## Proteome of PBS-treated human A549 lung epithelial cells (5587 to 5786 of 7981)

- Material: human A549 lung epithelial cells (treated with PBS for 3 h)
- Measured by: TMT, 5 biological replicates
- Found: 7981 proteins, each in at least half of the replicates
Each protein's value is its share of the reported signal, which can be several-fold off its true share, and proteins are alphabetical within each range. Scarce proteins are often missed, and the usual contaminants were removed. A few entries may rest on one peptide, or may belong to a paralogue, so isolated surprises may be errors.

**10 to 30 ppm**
gene,protein id,protein name
A4D156,0.893024415584416,
A5XEI2,0.851696769940672,
A6NIR0,0.713455600055241,
A6NL12,0.687739251814629,
A6PVG3,0.544489314664702,
A8K1Z0,0.648577243816254,
A8K3H5,0.576967358189468,
A8K3Q4,0.635614533068408,
A8K501,0.700793562708102,
A8K9X3,0.575013953488372,
ABHD4,Q8TB40,(Lyso)-N-acylphosphatidylethanolamine lipase
AGO1,Q9UL18,Protein argonaute-1
AMBRA1,Q9C0C7,Activating molecule in BECN1-regulated autophagy protein 1
ANKRD52,Q8NB46,Serine/threonine-protein phosphatase 6 regulatory ankyrin repeat subunit C
ANTXR1,Q9H6X2,Anthrax toxin receptor 1
APAF1,O14727,Apoptotic protease-activating factor 1
ARHGAP11A,Q6P4F7,Rho GTPase-activating protein 11A
ASL,P04424,Argininosuccinate lyase
ATAD3B,Q5T9A4,ATPase family AAA domain-containing protein 3B
ATP5MF,P56134,"ATP synthase F(0) complex subunit f, mitochondrial"
B2R6H4,0.766921885613368,
B3GLCT,Q6Y288,"Beta-1,3-glucosyltransferase"
B4DTT1,0.84191959798995,
B7Z291,0.922780506622091,
B9D1,Q9UPM9,B9 domain-containing protein 1
BCL7C,Q8WUZ0,B-cell CLL/lymphoma 7 protein family member C
BDH1,Q02338,"D-beta-hydroxybutyrate dehydrogenase, mitochondrial"
BLOC1S3,Q6QNY0,Biogenesis of lysosome-related organelles complex 1 subunit 3
BMERB1,Q96MC5,bMERB domain-containing protein 1
BMP2K,Q9NSY1,BMP-2-inducible protein kinase
BORCS8,Q96FH0,BLOC-1-related complex subunit 8
BRPF3,Q9ULD4,Bromodomain and PHD finger-containing protein 3
C11orf68,Q9H3H3,UPF0696 protein C11orf68
CCNL2,Q96S94,Cyclin-L2
CLK3,P49761,Dual specificity protein kinase CLK3
CMC1,Q7Z7K0,COX assembly mitochondrial protein homolog
CNOT6,Q9ULM6,CCR4-NOT transcription complex subunit 6
COX17,Q14061,Cytochrome c oxidase copper chaperone
COX7B,P24311,"Cytochrome c oxidase subunit 7B, mitochondrial"
CRCP,O75575,DNA-directed RNA polymerase III subunit RPC9
CSGALNACT1,Q8TDX6,Chondroitin sulfate N-acetylgalactosaminyltransferase 1
DCAF5,Q96JK2,DDB1- and CUL4-associated factor 5
DEAF1,O75398,Deformed epidermal autoregulatory factor 1 homolog
DESI1,Q6ICB0,Desumoylating isopeptidase 1
DHCR7,Q9UBM7,7-dehydrocholesterol reductase
DHRS11,Q6UWP2,Dehydrogenase/reductase SDR family member 11
DMXL1,Q9Y485,DmX-like protein 1
DNAJB2,P25686,DnaJ homolog subfamily B member 2
DNAJC14,Q6Y2X3,DnaJ homolog subfamily C member 14
DPH1,Q9BZG8,2-(3-amino-3-carboxypropyl)histidine synthase subunit 1
DPP8,Q6V1X1,Dipeptidyl peptidase 8
DPY19L1,Q2PZI1,Protein C-mannosyl-transferase DPY19L1
DTWD1,Q8N5C7,tRNA-uridine aminocarboxypropyltransferase 1
EBAG9,O00559,Receptor-binding cancer antigen expressed on SiSo cells
ELF3,P78545,ETS-related transcription factor Elf-3
EME1,Q96AY2,Structure-specific endonuclease subunit EME1
ENPP1,P22413,Ectonucleotide pyrophosphatase/phosphodiesterase family member 1
EPM2AIP1,Q7L775,EPM2A-interacting protein 1
FAR1,Q8WVX9,Fatty acyl-CoA reductase 1
FBXO38,Q6PIJ6,F-box only protein 38
FCHSD2,O94868,F-BAR and double SH3 domains protein 2
FEZ2,Q9UHY8,Fasciculation and elongation protein zeta-2
FSBP,O95073,Fibrinogen silencer-binding protein
GET4,Q7L5D6,Golgi to ER traffic protein 4 homolog
GGACT,Q9BVM4,Gamma-glutamylaminecyclotransferase
GIGYF1,O75420,GRB10-interacting GYF protein 1
GLT8D1,Q68CQ7,Glycosyltransferase 8 domain-containing protein 1
GNG5,P63218,Guanine nucleotide-binding protein G(I)/G(S)/G(O) subunit gamma-5
GOLPH3L,Q9H4A5,Golgi phosphoprotein 3-like
GOLT1B,Q9Y3E0,Vesicle transport protein GOT1B
GPRC5A,Q8NFJ5,Retinoic acid-induced protein 3
GXYLT1,Q4G148,Glucoside xylosyltransferase 1
HHEX,Q03014,Hematopoietically-expressed homeobox protein HHEX
HIC2,Q96JB3,Hypermethylated in cancer 2 protein
HID1,Q8IV36,Protein HID1
HLA-B,P01889,"HLA class I histocompatibility antigen, B alpha chain"
HOOK2,Q96ED9,Protein Hook homolog 2
HPS5,Q9UPZ3,BLOC-2 complex member HPS5
hsa:129138,0.876055933089388,
hsa:27163,0.901497603316492,
hsa:2966,0.997377,
hsa:57026,0.457125884887658,
hsa:57455,0.92690382149269,
hsa:64073,0.963022548771219,
hsa:79803,0.435004366812227,
hsa:89970,0.621013980028531,
IMPACT,Q9P2X3,Protein IMPACT
ING2,Q9H160,Inhibitor of growth protein 2
ING3,Q9NXR8,Inhibitor of growth protein 3
ING4,Q9UNL4,Inhibitor of growth protein 4
IQGAP2,Q13576,Ras GTPase-activating-like protein IQGAP2
KATNA1,O75449,Katanin p60 ATPase-containing subunit A1
KCT2,Q8NC54,Keratinocyte-associated transmembrane protein 2
KLHL11,Q9NVR0,Kelch-like protein 11
LAMTOR4,Q0VGL1,Ragulator complex protein LAMTOR4
LDLRAP1,Q5SW96,Low density lipoprotein receptor adapter protein 1
LIN52,Q52LA3,Protein lin-52 homolog
LMAN2L,Q9H0V9,VIP36-like protein
LRRC2,Q9BYS8,Leucine-rich repeat-containing protein 2
MAGEA4,P43358,Melanoma-associated antigen 4
MAGI1,Q96QZ7,"Membrane-associated guanylate kinase, WW and PDZ domain-containing protein 1"
MAGI3,Q5TCQ9,"Membrane-associated guanylate kinase, WW and PDZ domain-containing protein 3"
MAN1A2,O60476,"Mannosyl-oligosaccharide 1,2-alpha-mannosidase IB"
MED20,Q9H944,Mediator of RNA polymerase II transcription subunit 20
MED27,Q6P2C8,Mediator of RNA polymerase II transcription subunit 27
MELK,Q14680,Maternal embryonic leucine zipper kinase
METTL15,A6NJ78,12S rRNA N(4)-cytidine methyltransferase METTL15
MKRN1,Q9UHC7,E3 ubiquitin-protein ligase makorin-1
MMGT1,Q8N4V1,ER membrane protein complex subunit 5
MRPL34,Q9BQ48,Large ribosomal subunit protein bL34m
MSRB3,Q8IXL7,Methionine-R-sulfoxide reductase B3
MTERF4,Q7Z6M4,"Transcription termination factor 4, mitochondrial"
MTF2,Q9Y483,Metal-response element-binding transcription factor 2
MTHFR,P42898,Methylenetetrahydrofolate reductase (NADPH)
MTO1,Q9Y2Z2,"5-taurinomethyluridine-[tRNA] synthase subunit MTO1, mitochondrial"
MUS81,Q96NY9,Structure-specific endonuclease subunit MUS81
MYO5B,Q9ULV0,Unconventional myosin-Vb
NAA40,Q86UY6,N-alpha-acetyltransferase 40
NAGLU,P54802,Alpha-N-acetylglucosaminidase
NOL4L,Q96MY1,Nucleolar protein 4-like
NT5C3B,Q969T7,7-methylguanosine phosphate-specific 5'-nucleotidase
NT5DC2,Q9H857,5'-nucleotidase domain-containing protein 2
NTAN1,Q96AB6,Protein N-terminal asparagine amidohydrolase
NXT2,Q9NPJ8,NTF2-related export protein 2
OSGIN1,Q9UJX0,Oxidative stress-induced growth inhibitor 1
OSMR,Q99650,Oncostatin-M-specific receptor subunit beta
PAFAH2,Q99487,"Platelet-activating factor acetylhydrolase 2, cytoplasmic"
PANX1,Q96RD7,Pannexin-1
PARL,Q9H300,"Presenilin-associated rhomboid-like protein, mitochondrial"
PCGF6,Q9BYE7,Polycomb group RING finger protein 6
PDE4DIP,Q5VU43,Myomegalin
PEX3,P56589,Peroxisomal biogenesis factor 3
PI4KA,P42356,Phosphatidylinositol 4-kinase alpha
PI4KB,Q9UBF8,Phosphatidylinositol 4-kinase beta
PKIB,Q9C010,cAMP-dependent protein kinase inhibitor beta
PLXNA4,Q9HCM2,Plexin-A4
POC1A,Q8NBT0,POC1 centriolar protein homolog A
POLR3H,Q9Y535,DNA-directed RNA polymerase III subunit RPC8
PPP1R37,O75864,Protein phosphatase 1 regulatory subunit 37
PRKCQ,Q04759,Protein kinase C theta type
PTPRK,Q15262,Receptor-type tyrosine-protein phosphatase kappa
RAB3A,P20336,Ras-related protein Rab-3A
RAB3IL1,Q8TBN0,Guanine nucleotide exchange factor for Rab-3A
RAB5IF,Q9BUV8,GEL complex subunit OPTI
RABIF,P47224,Guanine nucleotide exchange factor MSS4
RAF1,P04049,RAF proto-oncogene serine/threonine-protein kinase
RAP1GAP,P47736,Rap1 GTPase-activating protein 1
RPS6KC1,Q96S38,Ribosomal protein S6 kinase delta-1
RXRA,P19793,Retinoic acid receptor RXR-alpha
SAMD11,Q96NU1,Sterile alpha motif domain-containing protein 11
SCAMP4,Q969E2,Secretory carrier-associated membrane protein 4
SFT2D3,Q587I9,Vesicle transport protein SFT2C
SGMS1,Q86VZ5,Phosphatidylcholine:ceramide cholinephosphotransferase 1
SLC20A2,Q08357,Sodium-dependent phosphate transporter 2
SLC25A4,P12235,ADP/ATP translocase 1
SLC25A46,Q96AG3,Mitochondrial outer membrane protein SLC25A46
SLC33A1,O00400,Acetyl-coenzyme A transporter 1
SLC39A14,Q15043,Metal cation symporter ZIP14
SLC6A6,P31641,Sodium- and chloride-dependent taurine transporter
SMARCAL1,Q9NZC9,SWI/SNF-related matrix-associated actin-dependent regulator of chromatin subfamily A-like protein 1
SMYD4,Q8IYR2,Protein-lysine N-methyltransferase SMYD4
SNAPC2,Q13487,snRNA-activating protein complex subunit 2
SNRPD1,P62314,Small nuclear ribonucleoprotein Sm D1
SNRPE,P62304,Small nuclear ribonucleoprotein E
SPINT2,O43291,Kunitz-type protease inhibitor 2
STARD4,Q96DR4,StAR-related lipid transfer protein 4
STXBP5,Q5T5C0,Syntaxin-binding protein 5
SUMF1,Q8NBK3,Formylglycine-generating enzyme
SUN2,Q9UH99,SUN domain-containing protein 2
TAF6L,Q9Y6J9,TAF6-like RNA polymerase II p300/CBP-associated factor-associated factor 65 kDa subunit 6L
TBC1D23,Q9NUY8,TBC1 domain family member 23
TCF4,P15884,Transcription factor 4
TMCC1,O94876,Transmembrane and coiled-coil domains protein 1
TMED3,Q9Y3Q3,Transmembrane emp24 domain-containing protein 3
TMEM201,Q5SNT2,Transmembrane protein 201
TMEM65,Q6PI78,Transmembrane protein 65
TRAM1,Q15629,Translocating chain-associated membrane protein 1
TRIM9,Q9C026,E3 ubiquitin-protein ligase TRIM9
TRPC3,Q13507,Short transient receptor potential channel 3
TYW1,Q9NV66,S-adenosyl-L-methionine-dependent tRNA 4-demethylwyosine synthase TYW1
UBAC2,Q8NBM4,Ubiquitin-associated domain-containing protein 2
UBE2A,P49459,Ubiquitin-conjugating enzyme E2 A
UBN2,Q6ZU65,Ubinuclein-2
UBTD2,Q8WUN7,Ubiquitin domain-containing protein 2
VANGL1,Q8TAA9,Vang-like protein 1
VKORC1L1,Q8N0U8,Vitamin K epoxide reductase complex subunit 1-like protein 1
VMA21,Q3ZAQ7,Vacuolar ATPase assembly integral membrane protein VMA21
VPS11,Q9H270,Vacuolar protein sorting-associated protein 11 homolog
WDR20,Q8TBZ3,WD repeat-containing protein 20
WDR6,Q9NNW5,tRNA (34-2'-O)-methyltransferase regulator WDR6
WDR81,Q562E7,WD repeat-containing protein 81
WDR91,A4D1P6,WD repeat-containing protein 91
XDH,P47989,Xanthine dehydrogenase/oxidase
YIPF5,Q969M3,Protein YIPF5
ZCCHC17,Q9NP64,Zinc finger CCHC domain-containing protein 17
ZCCHC2,Q9C0B9,Zinc finger CCHC domain-containing protein 2
ZKSCAN1,P17029,Zinc finger protein with KRAB and SCAN domains 1
ZNF48,Q96MX3,Zinc finger protein 48
ZNF706,Q9Y5V0,Zinc finger protein 706
ZNHIT3,Q15649,Zinc finger HIT domain-containing protein 3